== Metabolites of activated mouse OT-I CD8+ T cells ==

CD8+ T cells carrying the OT-I transgenic T cell receptor were isolated from mouse spleen and lymph nodes. They were activated in culture for 24 hours with plate-bound anti-CD3 and soluble anti-CD28, which mimics antigen recognition and co-stimulation. Small polar metabolites were then measured by targeted HILIC LC-MS/MS.

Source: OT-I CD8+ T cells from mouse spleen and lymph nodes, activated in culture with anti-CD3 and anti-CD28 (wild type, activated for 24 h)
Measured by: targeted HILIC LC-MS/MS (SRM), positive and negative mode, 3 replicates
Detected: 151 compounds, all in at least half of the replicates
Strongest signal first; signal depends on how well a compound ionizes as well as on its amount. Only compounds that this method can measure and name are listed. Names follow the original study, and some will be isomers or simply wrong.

1. Betaine
2. Phosphorylcholine
3. Choline
4. Lactic acid
5. Glutamic acid
6. Pipecolic acid
7. Glycerophosphocholine
8. Glutamine
9. Pantothenic acid
10. Leucine or Isoleucine
11. Aspartic acid
12. CAR 2:0
13. Taurine
14. Dimethylglycine
15. Nicotinamide
16. Proline
17. Methylmalonic acid
18. Arginine
19. Creatine
20. Succinic acid
21. Malic acid
22. Glutathione
23. 5'-Methylthioadenosine
24. NAD+
25. Creatinine
26. Glutathione disulfide
27. Hydroxyproline
28. Phenylalanine
29. Alanine
30. Carnitine
31. Maleic acid
32. Asparagine
33. Fumaric acid
34. Histidine
35. 2-Oxoisovaleric acid
36. 4-Hydroxybenzoic acid
37. Serine
38. Pyridoxine
39. Aminoadipic acid
40. Methylhistidine
41. Oxaloacetic acid
42. Indole-3-carboxylic acid
43. AMP
44. S-Adenosylmethionine
45. Threonine
46. 2-Hydroxyglutaric acid
47. Sarcosine
48. Ascorbic acid
49. Hexose phosphate
50. Inosine
51. Cytidine
52. Xanthine
53. 2-Aminooctanoic acid
54. Thiamine
55. N6-Acetyllysine
56. Tryptophan
57. Allantoin
58. Acetyllysine
59. UDP-glucose
60. Citraconic acid
61. IMP
62. Pyrophosphate
63. Adenine
64. Ribose phosphate
65. Cholesterol sulfate
66. Guanidinosuccinic acid
67. N-Acetylalanine
68. Ornithine
69. Uracil
70. N-Acetylglucosamine 1-phosphate
71. Pyroglutamic acid
72. Glycerol 3-phosphate
73. Adenosine
74. Hypoxanthine
75. Sedoheptulose 1,7-bisphosphate
76. Glucose
77. Dihydroxyacetone phosphate
78. Methionine
79. Tyrosine
80. Argininosuccinic acid
81. Citrulline
82. Dimethylarginine
83. Glyceraldehyde 3-phosphate
84. Orotic acid
85. Biotin
86. N-Acetylglutamine
87. 1-Pyrroline-5-carboxylic acid
88. Aconitic acid
89. Phosphoserine
90. ATP
91. Octulose phosphate
92. 2-Isopropylmalic acid
93. N-Acetylornithine
94. Hydroxyphenylacetic acid
95. UDP-N-acetylglucosamine
96. CMP
97. 1-Methyladenosine
98. Fructose 1,6-bisphosphate
99. Xanthosine
100. dGTP
101. Itaconic acid
102. NADP+
103. Valine
104. N-Acetylglucosamine
105. CDP-ethanolamine
106. Cytosine
107. dGDP
108. Lysine
109. Uridine
110. Uric acid
111. Deoxyribose phosphate
112. ADP
113. Deoxyuridine
114. Cystine
115. dAMP
116. Fructose 6-phosphate
117. N-Acetylputrescine
118. Glyceric acid
119. Methylnicotinamide
120. S-Adenosylhomocysteine
121. Homocysteine
122. GMP
123. O-Acetylserine
124. Homocysteic acid
125. CDP-choline
126. FAD
127. Methionine sulfoxide
128. Riboflavin
129. Kynurenine
130. S-Methylcysteine
131. FMN
132. 7-Methylguanosine
133. Indole
134. Phenyllactic acid
135. N-Acetylglutamic acid
136. Acetyl-CoA
137. Purine
138. Deoxyinosine
139. GABA
140. NMN
141. dTDP
142. PRPP
143. UMP
144. Coenzyme A
145. AICAR
146. NADH
147. Cyclic ADP-ribose
148. gamma-Glutamylcysteine
149. 7,8-Dihydrofolic acid
150. Cystathionine
151. Glycine